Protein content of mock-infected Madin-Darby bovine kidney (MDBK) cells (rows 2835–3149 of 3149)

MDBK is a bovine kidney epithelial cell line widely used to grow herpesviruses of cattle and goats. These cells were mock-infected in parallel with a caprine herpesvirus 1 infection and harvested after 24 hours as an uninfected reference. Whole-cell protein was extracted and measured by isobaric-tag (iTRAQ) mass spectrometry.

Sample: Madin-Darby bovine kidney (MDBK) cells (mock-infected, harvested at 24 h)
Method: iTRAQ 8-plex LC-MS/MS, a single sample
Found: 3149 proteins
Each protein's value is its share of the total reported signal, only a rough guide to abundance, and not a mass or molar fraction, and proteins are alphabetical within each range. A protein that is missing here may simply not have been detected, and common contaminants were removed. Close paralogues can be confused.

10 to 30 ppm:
gene name	protein
A0A2H4GTF0	Interferon regulatory factor 3
AAAS	Achalasia, adrenocortical insufficiency, alacrimia (Allgrove, triple-A)
ABCB4	ATP binding cassette subfamily B member 4
ACAP2	ArfGAP with coiled-coil, ankyrin repeat and PH domains 2
ACSL3	Acyl-CoA synthetase long chain family member 3
AGFG2	ArfGAP with FG repeats 2
AGPAT3	1-acylglycerol-3-phosphate O-acyltransferase 3
ALDH3A2	Aldehyde dehydrogenase
ALDH3B1	Aldehyde dehydrogenase family 3 member B1
ALG11	ALG11, alpha-1,2-mannosyltransferase
ANKHD1	Uncharacterized protein
ANKS1A	Ankyrin repeat and sterile alpha motif domain containing 1A
ANP32E	Acidic (Leucine-rich) nuclear phosphoprotein 32 family, member E
AQR	Intron-binding protein aquarius
ARAF	A-Raf proto-oncogene, serine/threonine kinase
ARFGEF2	ADP ribosylation factor guanine nucleotide exchange factor 2
ARHGAP17	Rho GTPase activating protein 17
ARHGEF12	Rho guanine nucleotide exchange factor 12
ARIH1	E3 ubiquitin-protein ligase ARIH1
ASCC2	Activating signal cointegrator 1 complex subunit 2
ATF7	Uncharacterized protein
ATG3	Ubiquitin-like-conjugating enzyme ATG3
ATP13A3	Cation-transporting ATPase
ATPAF1	ATP synthase mitochondrial F1 complex assembly factor 1
ATXN3	Ataxin-3
AUP1	AUP1, lipid droplet regulating VLDL assembly factor
BACH1	BTB domain and CNC homolog 1
BCL2L13	Uncharacterized protein
BCL7C	BCL7C protein
BNIP1	BCL2 interacting protein 1
BPNT1	3'(2'),5'-bisphosphate nucleotidase 1
BRD1	Bromodomain containing 1
BTAF1	B-TFIID TATA-box binding protein associated factor 1
CALCOCO2	Calcium binding and coiled-coil domain 2
CAMK2D	Calcium/calmodulin-dependent protein kinase type II subunit delta
CAMK2G	Calcium/calmodulin-dependent protein kinase type II subunit gamma
CARD11	CARD11 protein
CBLB	Cbl proto-oncogene B
CCDC134	Coiled-coil domain containing 134
CCDC91	Coiled-coil domain containing 91
CCNT1	Cyclin-T1
CDK13	Cyclin-dependent kinase 13
CDK5	Cyclin-dependent kinase 5
CDK6	Cyclin dependent kinase 6
CHD3	Chromodomain helicase DNA binding protein 3
CHMP4C	Charged multivesicular body protein 4C
COG1	Component of oligomeric golgi complex 1
COG3	Component of oligomeric golgi complex 3
COPS6	COP9 signalosome complex subunit 6
CPNE2	Copine 2
CREG1	Cellular repressor of E1A stimulated genes 1
CSTF2	CSTF2 protein
CTDSPL2	CTD small phosphatase like 2
CTTNBP2NL	CTTNBP2 N-terminal like
CYP2S1	CYP2S1 protein
DCTN3	Dynactin subunit 3
DCXR	Dicarbonyl/L-xylulose reductase
DDX24	DDX24 protein
DDX52	Probable ATP-dependent RNA helicase DDX52
DHX37	DEAH-box helicase 37
DIDO1	Death inducer-obliterator 1
DMAP1	DNA methyltransferase 1 associated protein 1
DNAJC9	DnaJ homolog subfamily C member 9
E1BBP7	Histone H4
E1BH27	Uncharacterized protein
ECE-1a	Endothelin converting enzyme-1a
EEF2K	Eukaryotic elongation factor 2 kinase
ELP1	Elongator complex protein 1
EMC8	ER membrane protein complex subunit 8
ENO2	ENO2 protein
EP300	E1A binding protein p300
EPN1	Epsin 1
EPN2	Epsin 2
ESF1	ESF1 nucleolar pre-rRNA processing protein homolog
EXOC4	EXOC4 protein
EXOC8	Exocyst complex component 8
EXOSC6	EXOSC6 protein
F1MM04	Tyrosine-protein phosphatase
FIGNL1	Fidgetin like 1
FLOT1	Flotillin-1
FOXK1	Forkhead box K1
FUCA1	Tissue alpha-L-fucosidase
FXR2	Fragile X mental retardation syndrome-related protein 2
G3X6B1	Uncharacterized protein
GLMP	Glycosylated lysosomal membrane protein
GNA13	G protein subunit alpha 13
GNB4	G protein subunit beta 4
GNPDA2	Glucosamine-6-phosphate deaminase 2
GPALPP1	GPALPP motifs-containing protein 1
GPAT3	Glycerol-3-phosphate acyltransferase 3
GPD2	Glycerol-3-phosphate dehydrogenase, mitochondrial
GSK3A	GSK3A protein
HAUS6	HAUS augmin like complex subunit 6
HEATR5B	HEAT repeat containing 5B
HECTD3	HECTD3 protein
HERC5	HECT and RLD domain containing E3 ubiquitin protein ligase 5
HGS	Hepatocyte growth factor-regulated tyrosine kinase substrate
HIBCH	3-hydroxyisobutyryl-CoA hydrolase, mitochondrial
HNRNPH2	Heterogeneous nuclear ribonucleoprotein H2
HSPA4L	Heat shock protein family A (Hsp70) member 4 like
IAH1	Isoamyl acetate-hydrolyzing esterase 1 homolog
IBA57	IBA57 homolog, iron-sulfur cluster assembly
INA	Alpha-internexin
KIF21A	Kinesin family member 21A
KNOP1	Lysine-rich nucleolar protein 1
LARP6	LARP6 protein
LIG1	DNA ligase
LMF2	Lipase maturation factor 2
LOC511531	Uncharacterized protein
LOC616948	TRIM
MAD2L1	Uncharacterized protein
MAN1B1	alpha-1,2-Mannosidase
MAN2A2	Alpha-mannosidase
MAP3K7	Mitogen-activated protein kinase kinase kinase 7
MAPKAPK3	MAP kinase-activated protein kinase 3
MCCC2	Methylcrotonoyl-CoA carboxylase 2
MED23	Mediator complex subunit 23
METTL9	Protein-L-histidine N-pros-methyltransferase
MGAT2	Mannosyl (alpha-1,6-)-glycoprotein beta-1,2-N-acetylglucosaminyltransferase
MINK1	MINK1 protein
MKL1	Megakaryoblastic leukemia (translocation) 1
MLH1	MutL homolog 1
MRPL10	Large ribosomal subunit protein uL10m
MRPL53	Large ribosomal subunit protein mL53
MRPS10	Small ribosomal subunit protein uS10m
MRPS33	Small ribosomal subunit protein mS33
MTA3	Metastasis-associated protein MTA3
MTIF2	Translation initiation factor IF-2, mitochondrial
MYO9B	Myosin IXB
NACC1	Nucleus accumbens associated 1
NADK2	NAD kinase 2, mitochondrial
NAPA	Alpha-soluble NSF attachment protein
NCBP3	Nuclear cap binding subunit 3
NDUFAF3	NADH dehydrogenase [ubiquinone] 1 alpha subcomplex assembly factor 3
NDUFB2	NADH dehydrogenase [ubiquinone] 1 beta subcomplex subunit 2, mitochondrial
NDUFS6	NADH dehydrogenase [ubiquinone] iron-sulfur protein 6, mitochondrial
NEDD4	Neural precursor cell expressed, developmentally down-regulated 4, E3 ubiquitin protein ligase
NELFE	Negative elongation factor E
NFU1	NFU1 iron-sulfur cluster scaffold
NIP30	NEFA-interacting nuclear protein NIP30
NKRF	NKRF protein
NMI	NMI protein
NOA1	Nitric oxide-associated protein 1
NOL8	Nucleolar protein 8
NOP9	LOC528833 protein
NRAS	NRAS protein
NSD2	Histone-lysine N-methyltransferase
NT5C3A	5'-nucleotidase
NT5DC2	5'-nucleotidase domain containing 2
NUDCD3	NudC domain containing 3
NUMB	Protein numb homolog
NUP188	NUP188 protein
OCIAD2	OCIA domain-containing protein 2
P01250	Thymopoietin-2
PBXIP1	Pre-B-cell leukemia transcription factor-interacting protein 1
PCCB	Propionyl-CoA carboxylase beta chain, mitochondrial
PDE12	2',5'-phosphodiesterase 12
PDP1	[Pyruvate dehydrogenase [acetyl-transferring]]-phosphatase 1, mitochondrial
PDS5B	PDS5 cohesin associated factor B
PFKFB3	6-phosphofructo-2-kinase/fructose-2, 6-biphosphatase 3
PGK2	Phosphoglycerate kinase
PHAX	Phosphorylated adapter RNA export protein
PHC2	Polyhomeotic homolog 2
PHIP	Pleckstrin homology domain interacting protein
PKN2	Protein kinase N2
PLEKHA2	Pleckstrin homology domain-containing family A member 2
PLRG1	Pleiotropic regulator 1
PLSCR2	Phospholipid scramblase 2
PLXNB1	Plexin B1
PPIE	Peptidyl-prolyl cis-trans isomerase E
PPM1H	Protein phosphatase, Mg2+/Mn2+ dependent 1H
PPOX	Protoporphyrinogen oxidase
PPP1R12C	Protein phosphatase 1 regulatory subunit 12C
PPP1R2	Protein phosphatase inhibitor 2
PPP3R1	Calcineurin subunit B type 1
PRIM2	DNA primase large subunit
PRPF31	Pre-mRNA processing factor 31
PRPF38B	Pre-mRNA processing factor 38B
PTBP2	PTBP2 protein
PTBP3	Polypyrimidine tract binding protein 3
PTGFRN	Prostaglandin F2 receptor inhibitor
PTPN1	Tyrosine-protein phosphatase non-receptor type
Q862L7	Similar to elongation factor 1 alpha
QRICH1	Transcriptional regulator QRICH1
RAB11FIP1	RAB11 family interacting protein 1
RAB33B	RAB33B protein
RAB35	RAB35 protein
RAD51AP1	RAD51 associated protein 1
RAF1	RAF proto-oncogene serine/threonine-protein kinase
RAI14	Retinoic acid induced 14
RBM5	RNA-binding protein 5
RDH11	Retinol dehydrogenase 11 (all-trans/9-cis/11-cis)
REEP3	Receptor expression-enhancing protein
RFC5	Replication factor C (Activator 1) 5, 36.5kDa
RILPL1	RILP-like protein 1
RIOK2	RIO kinase 2
RNF40	Ring finger protein 40
RRAGC	Ras-related GTP binding C
RSAD2	S-adenosylmethionine-dependent nucleotide dehydratase RSAD2
RSF1	Remodeling and spacing factor 1
RTN3	Reticulon
RTN4IP1	NAD(P)H oxidoreductase RTN4IP1, mitochondrial
RTP4	Uncharacterized protein
SAAL1	Serum amyloid A like 1
SACM1L	Phosphatidylinositol-3-phosphatase SAC1
SAMD9	Sterile alpha motif domain containing 9
SCAF4	SR-related CTD associated factor 4
SEC61A2	Protein transport protein Sec61 subunit alpha isoform 2
SETD1A	SET domain containing 1A
SIPA1L3	Signal induced proliferation associated 1 like 3
SLC39A11	Zinc transporter ZIP11
SMC6	Structural maintenance of chromosomes 6
SORBS3	SORBS3 protein
SRC	Tyrosine-protein kinase
SRGAP2	SLIT-ROBO Rho GTPase-activating protein 2
SRSF4	SFRS4 protein
SSSCA1	Sjogren syndrome/scleroderma autoantigen 1
STAG2	Stromal antigen 2
STAM	Signal transducing adaptor molecule
STAM2	Signal transducing adaptor molecule (SH3 domain and ITAM motif) 2
STARD13	StAR related lipid transfer domain containing 13
STAT6	Signal transducer and activator of transcription
STAU2	STAU2 protein
STBD1	Starch binding domain 1
STK25	Serine/threonine-protein kinase 25
STK26	Serine/threonine kinase 26
STK38L	Non-specific serine/threonine protein kinase
SUGP1	SF4 protein
SUMO3	Small ubiquitin-related modifier 3
TAB2	TGF-beta activated kinase 1/MAP3K7 binding protein 2
TDRD7	Tudor domain-containing protein 7
TERF2	Telomeric repeat binding factor 2
TEX264	Testis expressed 264
TGS1	Trimethylguanosine synthase 1
THADA	THADA, armadillo repeat containing
THOC1	THO complex 1
THOC7	THO complex subunit 7 homolog
TIMELESS	Timeless circadian regulator
TLK1	Tousled like kinase 1
TLK2	Tousled like kinase 2
TMCC1	TMCC1 protein
TMEM115	Transmembrane protein 115
TMEM30A	Cell cycle control protein 50A
TNRC6B	Trinucleotide repeat containing 6B
TNS3	Tensin 3
TOM1L1	Target of myb1 like 1 membrane trafficking protein
TPRKB	TP53RK binding protein
TRAF2	TNF receptor associated factor 2
TRAPPC8	Trafficking protein particle complex subunit 8
TRRAP	Transformation/transcription domain associated protein
TSC22D1	TSC22 domain family protein 1
TSC22D4	TSC22 domain family, member 4
TTC15	TTC15 protein
TTF2	Transcription termination factor 2
TUBA3E	Tubulin alpha chain
TUBGCP2	Gamma-tubulin complex component
UBE2O	Ubiquitin conjugating enzyme E2 O
USE1	Unconventional SNARE in the ER 1 homolog (S. cerevisiae)
UTP25	Digestive organ expansion factor homolog (zebrafish)
VIRMA	Vir like m6A methyltransferase associated
VPS39	VPS39, HOPS complex subunit
WIPF3	WAS/WASL interacting protein family member 3
WIZ	Widely interspaced zinc finger motifs
XIAP	Uncharacterized protein
XXYLT1	Xyloside xylosyltransferase 1
ZBP1	DNA-dependent activator of IFN-regulatory factor
ZC3H4	Zinc finger CCCH-type containing 4
ZCCHC8	Zinc finger CCHC-type containing 8
ZGPAT	Zinc finger CCCH-type with G patch domain-containing protein
ZNRF2	ZNRF2 protein

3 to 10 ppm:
gene	protein
AATF	Apoptosis antagonizing transcription factor
ARNT	Aryl hydrocarbon receptor nuclear translocator
ARVCF	ARVCF, delta catenin family member
ATOX1	Copper transport protein ATOX1
B1PK18	1,4-alpha-glucan branching enzyme 1
BICC1	BicC family RNA binding protein 1
BPTF	Bromodomain PHD finger transcription factor
BRD2	Bromodomain-containing protein 2
CLPTM1	Putative lipid scramblase CLPTM1
CRIP2	Cysteine-rich protein 2
CSKMT	Methyltransferase like 12
DOHH	Deoxyhypusine hydroxylase
E1BHJ0	Profilin
ENOPH1	Enolase-phosphatase E1
ETS1	ETS proto-oncogene 1, transcription factor
G3MZT9	Uncharacterized protein
G5E6Q3	Uncharacterized protein
GAMT	Guanidinoacetate N-methyltransferase
GCC2	GRIP and coiled-coil domain containing 2
GGA2	Golgi associated, gamma adaptin ear containing, ARF binding protein 2
HBS1L	HBS1-like protein
IFI44	Interferon induced protein 44
IMPA1	Inositol-1-monophosphatase
INTS7	Integrator complex subunit 7
METTL1	tRNA (guanine-N(7)-)-methyltransferase
NDFIP1	Nedd4 family interacting protein 1
OAS1	2'-5'-oligoadenylate synthetase
PCCA	PCCA protein
PEX5	Peroxisomal targeting signal 1 receptor
PIK3C2A	Phosphatidylinositol 4-phosphate 3-kinase C2 domain-containing subunit alpha
PLOD2	PLOD2 protein
PLPBP	Pyridoxal phosphate homeostasis protein
PRC1	Protein regulator of cytokinesis 1
PRKACA	cAMP-dependent protein kinase catalytic subunit alpha
PTPRA	Receptor-type tyrosine-protein phosphatase
SENP3	Uncharacterized protein
TOR1B	Torsin family 1 member B
TRMT5	tRNA (guanine(37)-N(1))-methyltransferase
VASN	Slit-like 2
VPS52	VPS52, GARP complex subunit
WDR7	WD repeat domain 7
XAB2	XPA binding protein 2
YBX2	Y-box binding protein 2
ZC3HC1	Zinc finger, C3HC type 1

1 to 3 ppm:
symbol	protein name
YIF1B	Yip1 interacting factor homolog B, membrane trafficking protein